# Cynomolgus macaque sperm frozen and thawed without antifreeze protein versus fresh sperm

Sperm from adult cynomolgus macaques were either analysed fresh or diluted in a standard egg-yolk-free freezing medium, frozen in liquid nitrogen and thawed. Freezing and thawing is known to reduce sperm motility, acrosome integrity and mitochondrial membrane potential.

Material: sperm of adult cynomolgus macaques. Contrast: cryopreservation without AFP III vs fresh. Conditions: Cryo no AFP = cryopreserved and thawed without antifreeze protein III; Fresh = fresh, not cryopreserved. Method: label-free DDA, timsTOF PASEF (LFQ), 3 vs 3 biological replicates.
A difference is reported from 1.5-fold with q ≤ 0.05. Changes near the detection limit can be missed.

Of 1392 proteins tested, 15 were higher and 45 lower in “Cryo no AFP” than in “Fresh”.

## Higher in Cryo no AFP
id	name	factor	consistent replicates
GARIN6	Golgi-associated RAB2 interactor protein 6	7.2×	3/3
GSTO2	Glutathione S-transferase omega 2(predicted)	4.5×	3/3
STOML2	PHB domain-containing protein	3.6×	3/3
OCIAD1	OCIA domain-containing protein	3.5×	3/3
FAM71B	DUF3699 domain-containing protein	2.6×	3/3
C1QBP	Complement component 1 Q subcomponent-binding protein, mitochondrial(predicted)	2.6×	3/3
SSBP1	Single stranded DNA binding protein 1(predicted)	2.5×	3/3
SOD2	Superoxide dismutase [Mn], mitochondrial	2.5×	3/3
A0A2K5VVQ5	MSP domain-containing protein	2.1×	3/3
COX5A	Cytochrome c oxidase subunit 5A, mitochondrial(predicted)	2×	3/3
SPACA1	Sperm acrosome membrane-associated protein 1(predicted)	1.9×	3/3
A0A2K5TLU9	ATP5J2 isoform 5(predicted)	1.8×	3/3
RAB2A	Ras-related protein Rab-2A	1.8×	3/3
TSPAN16	Tetraspanin(predicted)	1.7×	3/3
RAB2B	Ras-related protein Rab-2B isoform 1(predicted)	1.7×	3/3

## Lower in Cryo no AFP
id	description	factor	consistent replicates
CST3	Cystatin domain-containing protein	6.1×	3/3
A0A2K5UXJ4	LRRC37AB_C domain-containing protein	5.9×	3/3
PRSS37	Probable inactive serine protease 37	5.1×	3/3
GPC2	Glypican-2(predicted)	5.1×	3/3
A0A2K5TT32	Alpha-amylase	4.8×	2/2
IQCD	Dynein regulatory complex protein 10	4×	2/2
PLCZ1	1-phosphatidylinositol 4,5-bisphosphate phosphodiesterase zeta-1	3.5×	3/3
SERPINA2	SERPIN domain-containing protein	3.1×	3/3
NAGA	Alpha-galactosidase	2.9×	3/3
A0A2K5VN07	LRRC37AB_C domain-containing protein	2.6×	3/3
SIRPD	Signal regulatory protein delta	2.6×	3/3
A0A2K5V7P8	Testis expressed basic protein 1(predicted)	2.6×	3/3
SLPI	Secretory leukocyte peptidase inhibitor(predicted)	2.5×	3/3
C4BPA	C4b-binding protein alpha chain-like(predicted)	2.5×	3/3
PTGDS	Lipocln_cytosolic_FA-bd_dom domain-containing protein	2.4×	3/3
A0A2K5WY66	Ribonuclease T2(predicted)	2.3×	3/3
GLO1	Lactoylglutathione lyase	2.3×	3/3
EZR	FERM domain-containing protein	2.3×	3/3
PRCP	Lysosomal Pro-X carboxypeptidase isoform 1 preproprotein(predicted)	2.3×	3/3
GLB1L	Beta-galactosidase-1-like protein	2.2×	3/3
AKR1A1	Aldo_ket_red domain-containing protein	2.2×	3/3
ZPBP2	Zona pellucida binding protein 2	2.1×	3/3
CPA5	Carboxypeptidase A5	2.1×	3/3
A0A2K5WN73	Peptidase S1 domain-containing protein	2.1×	3/3
NAGK	N-acetylglucosamine kinase	2.1×	3/3
PLBD2	Phospholipase B-like	2.1×	3/3
A0A2K5UKU1	LRRC37AB_C domain-containing protein	2×	3/3
ZPBP	Sp38(predicted)	2×	3/3
RNASE9	Ribonuclease A family member 9 (inactive)	2×	3/3
A0A2K5U7K2	Ubiquitin carboxyl-terminal hydrolase	1.9×	3/3
IL4I1	Amine oxidase	1.9×	3/3
A0A2K5U7V9	LRRC37B isoform 7(predicted)	1.8×	3/3
A0A2K5WLY5	Endophilin-A3(predicted)	1.8×	3/3
A0A2K5W7C2	PKS_ER domain-containing protein	1.8×	3/3
PGD	6-phosphogluconate dehydrogenase, decarboxylating	1.8×	3/3
IZUMO4	Izumo sperm-egg fusion protein 4	1.7×	3/3
SPACA3	Lysozyme C(predicted)	1.7×	3/3
A0A2K5UCT2	Proacrosin-binding protein sp32(predicted)	1.7×	3/3
ACR	Acrosin	1.7×	3/3
GGH	Folate gamma-glutamyl hydrolase	1.6×	3/3
G7Q2M1	Lysozyme E(predicted)	1.6×	3/3
A0A2K5VFN5	FABP domain-containing protein	1.6×	3/3
LYZL6	Lysozyme like 6	1.6×	3/3
TCP1	T-complex protein 1 subunit alpha	1.6×	3/3
A0A2K5TWA0	Serine/threonine-protein phosphatase	1.5×	3/3

Several mitochondrial proteins are higher after thawing, including STOML2, OCIAD1, C1QBP, SSBP1, SOD2 and COX5A. Lower levels of acrosomal proteins such as PLCZ1, ZPBP, ZPBP2 and acrosin fit with acrosome damage. Many of the other decreases are secreted epididymal or seminal proteins that coat sperm (CST3, SLPI, PTGDS, RNASE9), and their loss may partly reflect the dilution in medium that only the frozen portion went through.